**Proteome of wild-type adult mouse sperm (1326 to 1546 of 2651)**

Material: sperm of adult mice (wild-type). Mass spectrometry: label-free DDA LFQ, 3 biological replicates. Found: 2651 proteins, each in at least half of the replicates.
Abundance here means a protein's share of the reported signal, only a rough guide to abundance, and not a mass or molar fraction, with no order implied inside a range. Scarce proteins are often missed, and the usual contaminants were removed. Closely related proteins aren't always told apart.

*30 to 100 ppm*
  2810408A11Rik (RIKEN cDNA 2810408A11 gene)
  Aamdc (Mth938 domain-containing protein)
  Abcc12 (ATP-binding cassette sub-family C member 12)
  Abhd14b (Putative protein-lysine deacylase ABHD14B)
  Acadm (Medium-chain specific acyl-CoA dehydrogenase, mitochondrial)
  Acbd3 (Golgi resident protein GCP60)
  Acly (ATP-citrate synthase)
  Acsl4 (Long-chain-fatty-acid--CoA ligase 4)
  Acsl6 (Long-chain-fatty-acid--CoA ligase 6)
  Actn4 (Alpha-actinin-4)
  Actr1a (Alpha-centractin)
  Agpat2 (1-acyl-sn-glycerol-3-phosphate acyltransferase beta)
  Akr1e2 (1,5-anhydro-D-fructose reductase)
  Aldh16a1 (Aldehyde dehydrogenase family 16 member A1)
  Aldh1b1 (Aldehyde dehydrogenase X, mitochondrial)
  Anp32a (Acidic leucine-rich nuclear phosphoprotein 32 family member A)
  Anxa3 (Annexin A3)
  Anxa4 (Annexin A4)
  Ap2a1 (AP-2 complex subunit alpha-1)
  Apoe (Apolipoprotein E)
  Arcn1 (Coatomer subunit delta)
  Arhgap1 (Rho GTPase-activating protein 1)
  Arl8b/Arl8a (ADP-ribosylation factor-like protein 8B)
  Arpc1b (Actin-related protein 2/3 complex subunit 1B)
  Ass1 (Argininosuccinate synthase)
  Atp2b1 (Plasma membrane calcium-transporting ATPase 1)
  Atp6v1d (V-type proton ATPase subunit D)
  Bag5 (BAG family molecular chaperone regulator 5)
  Bclaf1 (Bcl-2-associated transcription factor 1)
  Bsph2 (Binder of sperm protein homolog 2)
  Ca1 (Carbonic anhydrase 1)
  Cab39 (Calcium-binding protein 39)
  Capg (Macrophage-capping protein)
  Capn11 (Calpain-11)
  Catsper3 (Cation channel sperm-associated protein 3)
  Catsperg2/Catsperg1 (Cation channel sperm-associated auxiliary subunit gamma 2)
  Ccdc47 (PAT complex subunit CCDC47)
  Cd59a (CD59A glycoprotein)
  Cers2 (Ceramide synthase 2)
  Cisd2 (CDGSH iron-sulfur domain-containing protein 2)
  Clpb (Mitochondrial disaggregase)
  Coq7 (NADPH-dependent 3-demethoxyubiquinone 3-hydroxylase, mitochondrial)
  Coq9 (Ubiquinone biosynthesis protein COQ9, mitochondrial)
  Cp (Ceruloplasmin)
  Cr1l (Complement component receptor 1-like protein)
  Crot (Peroxisomal carnitine O-octanoyltransferase)
  Cryzl2 (Quinone oxidoreductase-like protein 2)
  Cux1 (Homeobox protein cut-like 1)
  Cyb5r2 (NADH-cytochrome b5 reductase 2)
  Dcn (Decorin)
  Ddx5 (Probable ATP-dependent RNA helicase DDX5)
  Dera (Deoxyribose-phosphate aldolase)
  Dhrs7b (Dehydrogenase/reductase SDR family member 7B)
  Dnah8 (Dynein axonemal heavy chain 8)
  Dnaja1 (DnaJ homolog subfamily A member 1)
  Dnajc11 (DnaJ homolog subfamily C member 11)
  Dync1h1 (Cytoplasmic dynein 1 heavy chain 1)
  Ebp (3-beta-hydroxysteroid-Delta(8),Delta(7)-isomerase)
  Efcab9 (EF-hand calcium-binding domain-containing protein 9)
  Eif2s3y/Eif2s3x (Eukaryotic translation initiation factor 2 subunit 3, Y-linked)
  Eif3c (Eukaryotic translation initiation factor 3 subunit C)
  Eif4a2 (Eukaryotic initiation factor 4A-II)
  Elob (Elongin-B)
  Eno3 (Beta-enolase)
  Entpd2 (Ectonucleoside triphosphate diphosphohydrolase 2)
  Entpd4 (Ectonucleoside triphosphate diphosphohydrolase 4)
  Erap1 (Endoplasmic reticulum aminopeptidase 1)
  Erlin1 (Erlin-1)
  Fads2 (Acyl-CoA 6-desaturase)
  Fam136a (Protein FAM136A)
  Fam3a (Protein FAM3A)
  Fam78a (Protein FAM78A)
  Farsb (Phenylalanine--tRNA ligase beta subunit)
  Fasn (Fatty acid synthase)
  Fgg (Fibrinogen gamma chain)
  Fkbp4 (Peptidyl-prolyl cis-trans isomerase FKBP4)
  Frzb (Secreted frizzled-related protein 3)
  Fth1 (Ferritin heavy chain)
  Galnt2 (Polypeptide N-acetylgalactosaminyltransferase 2)
  Gars1 (Glycine--tRNA ligase)
  Gclc (Glutamate--cysteine ligase catalytic subunit)
  Get4 (Golgi to ER traffic protein 4 homolog)
  Glrx3 (Glutaredoxin-3)
  Golt1b (Vesicle transport protein GOT1B)
  Gpr179 (G-protein coupled receptor 179)
  Gpx1 (Glutathione peroxidase 1)
  Gss (Glutathione synthetase)
  H1-5 (Histone H1.5)
  Hnrnpa0 (Heterogeneous nuclear ribonucleoprotein A0)
  Hnrnpa1 (Heterogeneous nuclear ribonucleoprotein A1)
  Hp (Haptoglobin)
  Hspbp1 (Hsp70-binding protein 1)
  Htra1 (Serine protease HTRA1)
  Idh3g (Isocitrate dehydrogenase [NAD] subunit gamma 1, mitochondrial)
  Ighm (Immunoglobulin heavy constant mu)
  Ilvbl (2-hydroxyacyl-CoA lyase 2)
  Iqgap1 (Ras GTPase-activating-like protein IQGAP1)
  Iscu (Iron-sulfur cluster assembly enzyme ISCU)
  Isoc2b (Isochorismatase domain-containing protein 2B)
  Kcnu1 (Potassium channel subfamily U member 1)
  Kng1 (Kininogen-1)
  Kpnb1 (Importin subunit beta-1)
  Lactb (Serine beta-lactamase-like protein LACTB, mitochondrial)
  Lclat1 (Lysocardiolipin acyltransferase 1)
  Letm2 (LETM1 domain-containing protein LETM2, mitochondrial)
  Lgals3bp (Galectin-3-binding protein)
  Lpcat2b (Lysophosphatidylcholine acyltransferase 2B)
  Lpcat3 (Lysophospholipid acyltransferase 5)
  Lss (Lanosterol synthase)
  Ly6l (Lymphocyte antigen 6L)
  Lyrm4 (LYR motif-containing protein 4)
  Lyrm7 (Complex III assembly factor LYRM7)
  Man2a1 (Alpha-mannosidase 2)
  Mindy3 (Ubiquitin carboxyl-terminal hydrolase MINDY-3)
  Mrrf (Ribosome-recycling factor, mitochondrial)
  Msto1 (Protein misato homolog 1)
  Mtfp1 (Mitochondrial fission process protein 1)
  Mtnd4 (NADH-ubiquinone oxidoreductase chain 4)
  Mtres1 (Mitochondrial transcription rescue factor 1)
  Mug1 (Murinoglobulin-1)
  Myh9 (Myosin-9)
  Myl12b (Myosin regulatory light chain 12B)
  Mylk (Myosin light chain kinase, smooth muscle)
  Nampt (Nicotinamide phosphoribosyltransferase)
  Nans (N-acetylneuraminate-9-phosphate synthase)
  Ncstn (Nicastrin)
  Ndufa3 (NADH dehydrogenase [ubiquinone] 1 alpha subcomplex subunit 3)
  Ngp (Neutrophilic granule protein)
  Nme4 (Nucleoside diphosphate kinase, mitochondrial)
  Nudt9 (ADP-ribose pyrophosphatase, mitochondrial)
  Nup205 (Nucleoporin 205)
  Nup58 (Nucleoporin p58/p45)
  Orly (Y-linked testis-specific protein 1)
  Pabpc1 (Polyadenylate-binding protein 1)
  Paics (Bifunctional phosphoribosylaminoimidazole carboxylase/phosphoribosylaminoimidazole succinocarboxamide synthetase)
  Pcbp1 (Poly(rC)-binding protein 1)
  Pdilt (Protein disulfide-isomerase-like protein of the testis)
  Pdpk1 (3-phosphoinositide-dependent protein kinase 1)
  Pfkl (ATP-dependent 6-phosphofructokinase, liver type)
  Pgap1 (GPI inositol-deacylase)
  Pgm3 (Phosphoacetylglucosamine mutase)
  Pgs1 (CDP-diacylglycerol--glycerol-3-phosphate 3-phosphatidyltransferase, mitochondrial)
  Pigk (GPI-anchor transamidase)
  Pigs (GPI-anchor transamidase component PIGS)
  Pla2g10 (Group 10 secretory phospholipase A2)
  Pnpla8 (Calcium-independent phospholipase A2-gamma)
  Ppa1 (Inorganic pyrophosphatase)
  Ppp2r5c (Serine/threonine-protein phosphatase 2A 56 kDa regulatory subunit gamma isoform)
  Preb (Guanine nucleotide-exchange factor SEC12)
  Prodh (Proline dehydrogenase 1, mitochondrial)
  Prpf19 (Pre-mRNA-processing factor 19)
  Prps2 (Ribose-phosphate pyrophosphokinase 2)
  Psip1 (PC4 and SFRS1-interacting protein)
  Psmd5 (26S proteasome non-ATPase regulatory subunit 5)
  Psmd9 (26S proteasome non-ATPase regulatory subunit 9)
  Psme1 (Proteasome activator complex subunit 1)
  Psph (Phosphoserine phosphatase)
  Ptbp1 (Polypyrimidine tract-binding protein 1)
  Ptma (Prothymosin alpha)
  Ptprz1 (Receptor-type tyrosine-protein phosphatase zeta)
  Pura (Transcriptional activator protein Pur-alpha)
  Q810S2 (Uncharacterized protein C2orf74 homolog)
  Q91V76 (Ester hydrolase C11orf54 homolog)
  Qdpr (Dihydropteridine reductase)
  Rab22a (Ras-related protein Rab-22A)
  Rab4b (Ras-related protein Rab-4B)
  Ralb (Ras-related protein Ral-B)
  Rars1 (Arginine--tRNA ligase, cytoplasmic)
  Rdx (Radixin)
  Rnpep (Aminopeptidase B)
  Rpl24 (Large ribosomal subunit protein eL24)
  RTRAF (RNA transcription, translation and transport factor protein)
  S100a16 (Protein S100-A16)
  S100a8 (Protein S100-A8)
  Sdf4 (45 kDa calcium-binding protein)
  Sec31a (Protein transport protein Sec31A)
  Serbp1 (SERPINE1 mRNA-binding protein 1)
  Serpina1b (Alpha-1-antitrypsin 1-2)
  Serpina1e (Alpha-1-antitrypsin 1-5)
  Slc13a5 (Na(+)/citrate cotransporter)
  Slc25a12 (Electrogenic aspartate/glutamate antiporter SLC25A12, mitochondrial)
  Slc25a22 (Mitochondrial glutamate carrier 1)
  Slc25a40 (Mitochondrial glutathione transporter SLC25A40)
  Slc30a9 (Proton-coupled zinc antiporter SLC30A9, mitochondrial)
  Slc39a7 (Zinc transporter SLC39A7)
  Slc6a16 (Solute carrier family 6, member 16)
  Slc6a21 (Transporter)
  Slf2 (SMC5-SMC6 complex localization factor protein 2)
  Snrpb/Snrpn (Small nuclear ribonucleoprotein-associated protein B)
  Snrpe (Small nuclear ribonucleoprotein E)
  Sptan1 (Spectrin alpha chain, non-erythrocytic 1)
  Srsf6 (Serine/arginine-rich splicing factor 6)
  Stim1 (Stromal interaction molecule 1)
  Stom (Stomatin)
  Stx2 (Syntaxin-2)
  Tardbp (TAR DNA-binding protein 43)
  Tex44 (Testis-expressed protein 44)
  Timm9 (Mitochondrial import inner membrane translocase subunit Tim9)
  Tiprl (TIP41-like protein)
  Tm9sf3 (Transmembrane 9 superfamily member 3)
  Tmem249 (Cation channel sperm-associated auxiliary subunit TMEM249)
  Tmem256 (Transmembrane protein 256)
  Tmem33 (Transmembrane protein 33)
  Tmx3 (Protein disulfide-isomerase TMX3)
  Tollip (Toll-interacting protein)
  Tomm20 (Mitochondrial import receptor subunit TOM20 homolog)
  Tpd52 (Tumor protein D52)
  Tpm3 (Tropomyosin alpha-3 chain)
  Trnt1 (CCA tRNA nucleotidyltransferase 1, mitochondrial)
  Tssk2 (Testis-specific serine/threonine-protein kinase 2)
  Txndc12 (Thioredoxin domain-containing protein 12)
  Txndc17 (Thioredoxin domain-containing protein 17)
  Uba6 (Ubiquitin-like modifier-activating enzyme 6)
  Ube2d2b (Ubiquitin-conjugating enzyme E2 D2B)
  Ubxn6 (UBX domain-containing protein 6)
  Usp4 (Ubiquitin carboxyl-terminal hydrolase 4)
  Vkorc1 (Vitamin K epoxide reductase complex subunit 1)
  Xpo1 (Exportin-1)
  Xpo7 (Exportin-7)
  Yipf5 (Protein YIPF5)
  Ywhah (14-3-3 protein eta)